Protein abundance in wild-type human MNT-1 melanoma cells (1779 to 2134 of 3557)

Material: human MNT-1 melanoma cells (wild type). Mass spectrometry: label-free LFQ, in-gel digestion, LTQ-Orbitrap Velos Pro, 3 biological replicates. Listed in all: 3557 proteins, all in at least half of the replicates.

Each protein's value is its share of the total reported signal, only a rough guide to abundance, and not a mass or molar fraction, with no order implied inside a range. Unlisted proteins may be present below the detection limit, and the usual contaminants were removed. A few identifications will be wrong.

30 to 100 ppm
* AACS, Acetoacetyl-CoA synthetase
* AAMDC, Mth938 domain-containing protein
* ABCB7, Iron-sulfur clusters transporter ABCB7, mitochondrial
* ABHD14B, Putative protein-lysine deacylase ABHD14B
* ABI1, Abl interactor 1
* ABRACL, Costars family protein ABRACL
* ACOT1/ACOT2, Acyl-coenzyme A thioesterase 1
* ACOT13, Acyl-coenzyme A thioesterase 13
* ACP2, Lysosomal acid phosphatase
* ACSF3, Malonate--CoA ligase ACSF3, mitochondrial
* ACSS1, Acetyl-coenzyme A synthetase 2-like, mitochondrial
* ADNP, Activity-dependent neuroprotector homeobox protein
* ADPGK, ADP-dependent glucokinase
* AHNAK, Neuroblast differentiation-associated protein AHNAK
* AKAP1, A-kinase anchor protein 1, mitochondrial
* ALCAM, CD166 antigen
* ALG1, Chitobiosyldiphosphodolichol beta-mannosyltransferase
* ALG2, Alpha-1,3/1,6-mannosyltransferase ALG2
* ANKFY1, Rabankyrin-5
* ANXA4, Annexin A4
* AP2A2, AP-2 complex subunit alpha-2
* AQR, RNA helicase aquarius
* ARFGAP2, ADP-ribosylation factor GTPase-activating protein 2
* ARMC8, Armadillo repeat-containing protein 8
* ASL, Argininosuccinate lyase
* ASPSCR1, Tether containing UBX domain for GLUT4
* ATL3, Atlastin-3
* ATP6V0D1, V-type proton ATPase subunit d 1
* ATXN2, Ataxin-2
* BABAM1, BRISC and BRCA1-A complex member 1
* BCL10, B-cell lymphoma/leukemia 10
* BID, BH3-interacting domain death agonist
* BOLA2, BolA-like protein 2
* BOP1, Ribosome biogenesis protein BOP1
* BRD4, Bromodomain-containing protein 4
* BTAF1, TATA-binding protein-associated factor 172
* BYSL, Bystin
* CAPNS1, Calpain small subunit 1
* CCDC6, Coiled-coil domain-containing protein 6
* CCNDBP1, Cyclin-D1-binding protein 1
* CCT5, T-complex protein 1 subunit epsilon
* CD2AP, CD2-associated protein
* CD81, CD81 antigen
* CDC16, Cell division cycle protein 16 homolog
* CDC27, Cell division cycle protein 27 homolog
* CDKN2A, Cyclin-dependent kinase inhibitor 2A
* CDS2, Phosphatidate cytidylyltransferase 2
* CEBPZ, CCAAT/enhancer-binding protein zeta
* CEP170, Centrosomal protein of 170 kDa
* CHD3, Chromodomain-helicase-DNA-binding protein 3
* CHERP, Calcium homeostasis endoplasmic reticulum protein
* CHORDC1, Cysteine and histidine-rich domain-containing protein 1
* CLPTM1L, Lipid scramblase CLPTM1L
* CNBP, CCHC-type zinc finger nucleic acid binding protein
* COA3, Cytochrome c oxidase assembly factor 3 homolog, mitochondrial
* COG5, Conserved oligomeric Golgi complex subunit 5
* COPS4, COP9 signalosome complex subunit 4
* COPZ1, Coatomer subunit zeta-1
* COTL1, Coactosin-like protein
* CPSF3, Cleavage and polyadenylation specificity factor subunit 3
* CSNK2B, Casein kinase II subunit beta
* CTR9, RNA polymerase-associated protein CTR9 homolog
* CUL2, Cullin-2
* CUL4A, Cullin-4A
* CYP27A1, Sterol 26-hydroxylase, mitochondrial
* DHFR, Dihydrofolate reductase
* DHODH, Dihydroorotate dehydrogenase (quinone), mitochondrial
* DHPS, Deoxyhypusine synthase
* DLG1, Disks large homolog 1
* DNAAF5, Dynein axonemal assembly factor 5
* DNAJB12, DnaJ homolog subfamily B member 12
* DNAJC1, DnaJ homolog subfamily C member 1
* DNAJC10, DnaJ homolog subfamily C member 10
* DNAJC9, DnaJ homolog subfamily C member 9
* DPYSL3, Dihydropyrimidinase-related protein 3
* DPYSL5, Dihydropyrimidinase-related protein 5
* DUS3L, tRNA-dihydrouridine(47) synthase [NAD(P)(+)]-like
* DYNLRB1/DYNLRB2, Dynein light chain roadblock-type 1
* EBNA1BP2, Probable rRNA-processing protein EBP2
* ECH1, Delta(3,5)-Delta(2,4)-dienoyl-CoA isomerase, mitochondrial
* ECI2, Enoyl-CoA delta isomerase 2
* EDC3, Enhancer of mRNA-decapping protein 3
* EEF1E1, Eukaryotic translation elongation factor 1 epsilon-1
* EIF2AK4, eIF-2-alpha kinase GCN2
* EIF6, Eukaryotic translation initiation factor 6
* ELOVL1, Very long chain fatty acid elongase 1
* EMD, Emerin
* EPN1, Epsin-1
* ERCC6L, DNA excision repair protein ERCC-6-like
* ERGIC2, Endoplasmic reticulum-Golgi intermediate compartment protein 2
* ERGIC3, Endoplasmic reticulum-Golgi intermediate compartment protein 3
* EXOC6B, Exocyst complex component 6B
* EXOSC8, Exosome complex component RRP43
* FAM162A, Protein FAM162A
* FAM98A, Protein FAM98A
* FAR1, Fatty acyl-CoA reductase 1
* FARP1, FERM, ARHGEF and pleckstrin domain-containing protein 1
* FASTKD2, FAST kinase domain-containing protein 2, mitochondrial
* FHL1, Four and a half LIM domains protein 1
* FIS1, Mitochondrial fission 1 protein
* FKBP11, Peptidyl-prolyl cis-trans isomerase FKBP11
* FKBP9, Peptidyl-prolyl cis-trans isomerase FKBP9
* FNDC3A, Fibronectin type-III domain-containing protein 3A
* GAA, Lysosomal alpha-glucosidase
* GAK, Cyclin-G-associated kinase
* GALK2, N-acetylgalactosamine kinase
* GALNT1, Polypeptide N-acetylgalactosaminyltransferase 1
* GCLC, Glutamate--cysteine ligase catalytic subunit
* GLB1, Beta-galactosidase
* GNAI2, Guanine nucleotide-binding protein G(i) subunit alpha-2
* GNAO1, Guanine nucleotide-binding protein G(o) subunit alpha
* GNPTAB, N-acetylglucosamine-1-phosphotransferase subunits alpha/beta
* GNPTG, N-acetylglucosamine-1-phosphotransferase subunit gamma
* GOPC, Golgi-associated PDZ and coiled-coil motif-containing protein
* GPATCH4, G patch domain-containing protein 4
* GPHN, Gephyrin
* GRPEL1, GrpE protein homolog 1, mitochondrial
* GRWD1, Glutamate-rich WD repeat-containing protein 1
* GSK3A, Glycogen synthase kinase-3 alpha
* GTF3C1, General transcription factor 3C polypeptide 1
* GTF3C5, General transcription factor 3C polypeptide 5
* GTPBP10, GTP-binding protein 10
* GTPBP3, 5-taurinomethyluridine-[tRNA] synthase subunit GTPB3, mitochondrial
* H1-10, Histone H1.10
* H2BC13/H2BC9/H2BC15/…, Histone H2B type 1-L
* HBS1L, HBS1-like protein
* HEATR3, HEAT repeat-containing protein 3
* HIRIP3, HIRA-interacting protein 3
* HLTF, Helicase-like transcription factor
* HMGB2, High mobility group protein B2
* HNRNPLL, Heterogeneous nuclear ribonucleoprotein L-like
* IGSF8, Immunoglobulin superfamily member 8
* IKBKB, Inhibitor of nuclear factor kappa-B kinase subunit beta
* IKBKG, NF-kappa-B essential modulator
* INF2, Inverted formin-2
* IPO13, Importin-13
* ITCH, E3 ubiquitin-protein ligase Itchy homolog
* ITGAV, Integrin alpha-V
* ITPA, Inosine triphosphate pyrophosphatase
* KANK1, KN motif and ankyrin repeat domain-containing protein 1
* KANK2, KN motif and ankyrin repeat domain-containing protein 2
* KDM1A, Lysine-specific histone demethylase 1A
* KIF11, Kinesin-like protein KIF11
* KIF21A, Kinesin-like protein KIF21A
* KIF3B, Kinesin-like protein KIF3B
* KIFAP3, Kinesin-associated protein 3
* KNTC1, Kinetochore-associated protein 1
* KRI1, Protein KRI1 homolog
* LAMTOR1, Ragulator complex protein LAMTOR1
* LEMD3, Inner nuclear membrane protein Man1
* LIG1, DNA ligase 1
* LMNA, Prelamin-A/C
* LPP, Lipoma-preferred partner
* LRRFIP1, Leucine-rich repeat flightless-interacting protein 1
* LRRFIP2, Leucine-rich repeat flightless-interacting protein 2
* LSM2, U6 snRNA-associated Sm-like protein LSm2
* MAD1L1, Mitotic spindle assembly checkpoint protein MAD1
* MAEA, E3 ubiquitin-protein transferase MAEA
* MAGT1, Dolichyl-diphosphooligosaccharide--protein glycosyltransferase subunit MAGT1
* MAP7D1, MAP7 domain-containing protein 1
* MCCC2, Methylcrotonoyl-CoA carboxylase beta chain, mitochondrial
* MCL1, Induced myeloid leukemia cell differentiation protein Mcl-1
* MED1, Mediator of RNA polymerase II transcription subunit 1
* MED23, Mediator of RNA polymerase II transcription subunit 23
* MESD, LRP chaperone MESD
* MFF, Mitochondrial fission factor
* MIA3, Transport and Golgi organization protein 1 homolog
* MICU2, Calcium uptake protein 2, mitochondrial
* MID1, E3 ubiquitin-protein ligase Midline-1
* MIPEP, Mitochondrial intermediate peptidase
* MLPH, Melanophilin
* MORF4L1, Mortality factor 4-like protein 1
* MRPS30, Large ribosomal subunit protein mL65
* MRPS5, Small ribosomal subunit protein uS5m
* MTX1, Metaxin-1
* NAGK, N-acetyl-D-glucosamine kinase
* NAPA, Alpha-soluble NSF attachment protein
* NAT10, RNA cytidine acetyltransferase
* NCDN, Neurochondrin
* NCK2, Cytoplasmic protein NCK2
* NDUFA8, NADH dehydrogenase [ubiquinone] 1 alpha subcomplex subunit 8
* NDUFB9, NADH dehydrogenase [ubiquinone] 1 beta subcomplex subunit 9
* NDUFC2, NADH dehydrogenase [ubiquinone] 1 subunit C2
* NEDD4L, E3 ubiquitin-protein ligase NEDD4-like
* NELFCD, Negative elongation factor C/D
* NELFE, Negative elongation factor E
* NES, Nestin
* NFKB1, Nuclear factor NF-kappa-B p105 subunit
* NIPSNAP2, Protein NipSnap homolog 2
* NOL6, Nucleolar protein 6
* NOM1, Nucleolar MIF4G domain-containing protein 1
* NOMO1, BOS complex subunit NOMO1
* NONO, Non-POU domain-containing octamer-binding protein
* NOP14, Nucleolar protein 14
* NOP58, Nucleolar protein 58
* NT5DC3, 5'-nucleotidase domain-containing protein 3
* NUCB2, Nucleobindin-2
* NUDCD1, NudC domain-containing protein 1
* NUFIP2, FMR1-interacting protein NUFIP2
* NUP107, Nuclear pore complex protein Nup107
* NUP188, Nucleoporin NUP188
* NUP62, Nuclear pore glycoprotein p62
* NUP85, Nuclear pore complex protein Nup85
* OSBPL11, Oxysterol-binding protein-related protein 11
* OTUD7B, OTU domain-containing protein 7B
* OXSM, 3-oxoacyl-[acyl-carrier-protein] synthase, mitochondrial
* PARVB, Beta-parvin
* PBK, Lymphokine-activated killer T-cell-originated protein kinase
* PCK2, Phosphoenolpyruvate carboxykinase [GTP], mitochondrial
* PDCD6, Programmed cell death protein 6
* PDE3A, cGMP-inhibited 3',5'-cyclic phosphodiesterase 3A
* PDIA5, Protein disulfide-isomerase A5
* PDPR, Pyruvate dehydrogenase phosphatase regulatory subunit, mitochondrial
* PDXK, Pyridoxal kinase
* PGRMC2, Membrane-associated progesterone receptor component 2
* PI4K2A, Phosphatidylinositol 4-kinase type 2-alpha
* PI4KA, Phosphatidylinositol 4-kinase alpha
* PIK3C3, Phosphatidylinositol 3-kinase catalytic subunit type 3
* PITPNB, Phosphatidylinositol transfer protein beta isoform
* PLBD2, Putative phospholipase B-like 2
* PLEKHA5, Pleckstrin homology domain-containing family A member 5
* PLOD2, Procollagen-lysine,2-oxoglutarate 5-dioxygenase 2
* PLPBP, Pyridoxal phosphate homeostasis protein
* PLXNA1, Plexin-A1
* PLXNC1, Plexin-C1
* PMVK, Phosphomevalonate kinase
* PNKP, Bifunctional polynucleotide phosphatase/kinase
* PNPLA6, Patatin-like phospholipase domain-containing protein 6
* POLA1, DNA polymerase alpha catalytic subunit
* POLB, DNA polymerase beta
* POLR1C, DNA-directed RNA polymerases I and III subunit RPAC1
* POLR1G, DNA-directed RNA polymerase I subunit RPA34
* PPP1CC, Serine/threonine-protein phosphatase PP1-gamma catalytic subunit
* PRCC, Proline-rich protein PRCC
* PRDX2, Peroxiredoxin-2
* PRKCD, Protein kinase C delta type
* PRPF31, U4/U6 small nuclear ribonucleoprotein Prp31
* PRPS1, Ribose-phosphate pyrophosphokinase 1
* PSMF1, Proteasome inhibitor PI31 subunit
* PSMG2, Proteasome assembly chaperone 2
* PSPC1, Paraspeckle component 1
* PTGES2, Prostaglandin E synthase 2
* PTMA, Prothymosin alpha
* PTPRS, Receptor-type tyrosine-protein phosphatase S
* PXK, PX domain-containing protein kinase-like protein
* PYCR1, Pyrroline-5-carboxylate reductase 1, mitochondrial
* QSOX2, Sulfhydryl oxidase 2
* QTRT2, Queuine tRNA-ribosyltransferase accessory subunit 2
* RAB21, Ras-related protein Rab-21
* RAB3GAP1, Rab3 GTPase-activating protein catalytic subunit
* RABGAP1, Rab GTPase-activating protein 1
* RAP1B/RAP1BL, Ras-related protein Rap-1b
* RAP1GDS1, Rap1 GTPase-GDP dissociation stimulator 1
* RBBP5, Retinoblastoma-binding protein 5
* RBM4/RBM4B, RNA-binding protein 4
* RBM8A, RNA-binding protein 8A
* REEP5, Receptor expression-enhancing protein 5
* RFC4, Replication factor C subunit 4
* RFC5, Replication factor C subunit 5
* RIF1, Telomere-associated protein RIF1
* RPAP3, RNA polymerase II-associated protein 3
* RPL37A, Large ribosomal subunit protein eL43
* RPS27/RPS27L, Small ribosomal subunit protein eS27
* RTRAF, RNA transcription, translation and transport factor protein
* SBDS, Ribosome maturation protein SBDS
* SCAMP2, Secretory carrier-associated membrane protein 2
* SCARB2, Lysosome membrane protein 2
* SCRN1, Secernin-1
* SDAD1, Protein SDA1 homolog
* SEC11A, Signal peptidase complex catalytic subunit SEC11A
* SELENOI, Ethanolaminephosphotransferase 1
* SELENOO, Protein adenylyltransferase SelO, mitochondrial
* SF1, Splicing factor 1
* SGPL1, Sphingosine-1-phosphate lyase 1
* SHPK, Sedoheptulokinase
* SIRPA/SIRPB1, Tyrosine-protein phosphatase non-receptor type substrate 1
* SLC25A1, Tricarboxylate transport protein, mitochondrial
* SLC25A46, Mitochondrial outer membrane protein SLC25A46
* SLC27A4, Long-chain fatty acid transport protein 4
* SLC4A2, Anion exchange protein 2
* SLC4A7, Sodium bicarbonate cotransporter 3
* SMAD2, Mothers against decapentaplegic homolog 2
* SMARCD2, SWI/SNF-related matrix-associated actin-dependent regulator of chromatin subfamily D member 2
* SMYD5, Protein-lysine N-trimethyltransferase SMYD5
* SNCA, Alpha-synuclein
* SNRPA, U1 small nuclear ribonucleoprotein A
* SNX27, Sorting nexin-27
* SNX30, Sorting nexin-30
* SPATS2L, SPATS2-like protein
* SPCS2, Signal peptidase complex subunit 2
* SPNS1, Protein spinster homolog 1
* SQLE, Squalene monooxygenase
* SRGAP2/SRGAP1/SRGAP2C/…, SLIT-ROBO Rho GTPase-activating protein 2
* SRP9, Signal recognition particle 9 kDa protein
* SRSF7, Serine/arginine-rich splicing factor 7
* STAT2, Signal transducer and activator of transcription 2
* STK24, Serine/threonine-protein kinase 24
* STX18, Syntaxin-18
* SUPV3L1, ATP-dependent RNA helicase SUPV3L1, mitochondrial
* SV2A, Synaptic vesicle glycoprotein 2A
* SVIL, Supervillin
* SYTL2, Synaptotagmin-like protein 2
* TACC3, Transforming acidic coiled-coil-containing protein 3
* TAP2, Antigen peptide transporter 2
* TBC1D23, TBC1 domain family member 23
* TBCE, Tubulin-specific chaperone E
* TBK1, Serine/threonine-protein kinase TBK1
* TCOF1, Treacle protein
* TDRKH, Tudor and KH domain-containing protein
* TIA1, Cytotoxic granule associated RNA binding protein TIA1
* TICAM2/TMED7, TIR domain-containing adapter molecule 2
* TIGAR, Fructose-2,6-bisphosphatase TIGAR
* TJP1, Tight junction protein 1
* TM9SF3, Transmembrane 9 superfamily member 3
* TMF1, TATA element modulatory factor
* TMX3, Protein disulfide-isomerase TMX3
* TOLLIP, Toll-interacting protein
* TOMM22, Mitochondrial import receptor subunit TOM22 homolog
* TOX4, TOX high mobility group box family member 4
* TRIM32, E3 ubiquitin-protein ligase TRIM32
* TRIO, Triple functional domain protein
* TRMT1, tRNA (guanine(26)-N(2))-dimethyltransferase
* TRRAP, Transformation/transcription domain-associated protein
* TSC2, Tuberin
* TSFM, Elongation factor Ts, mitochondrial
* TTC1, Tetratricopeptide repeat protein 1
* TTC4, Tetratricopeptide repeat protein 4
* TXLNG, Gamma-taxilin
* TXNDC12, Thioredoxin domain-containing protein 12
* TYMS, Thymidylate synthase
* U2SURP, U2 snRNP-associated SURP motif-containing protein
* UBA6, Ubiquitin-like modifier-activating enzyme 6
* UBAP2, Ubiquitin-associated protein 2
* UBE2I, SUMO-conjugating enzyme UBC9
* UBE2M, NEDD8-conjugating enzyme Ubc12
* UBR5, E3 ubiquitin-protein ligase UBR5
* UFSP2, Ufm1-specific protease 2
* UQCRB, Cytochrome b-c1 complex subunit 7
* USP13, Ubiquitin carboxyl-terminal hydrolase 13
* USP15, Ubiquitin carboxyl-terminal hydrolase 15
* USP19, Ubiquitin carboxyl-terminal hydrolase 19
* USP32, Ubiquitin carboxyl-terminal hydrolase 32
* USP47, Ubiquitin carboxyl-terminal hydrolase 47
* VPS33B, Vacuolar protein sorting-associated protein 33B
* VPS35L, VPS35 endosomal protein-sorting factor-like
* VPS50, Syndetin
* WDR11, WD repeat-containing protein 11
* WDR26, WD repeat-containing protein 26
* WDR7, WD repeat-containing protein 7
* WDR91, WD repeat-containing protein 91
* WFS1, Wolframin
* XPO4, Exportin-4
* YAP1, Transcriptional coactivator YAP1
* YIPF5, Protein YIPF5
* YME1L1, ATP-dependent zinc metalloprotease YME1L1
* ZFR, Zinc finger RNA-binding protein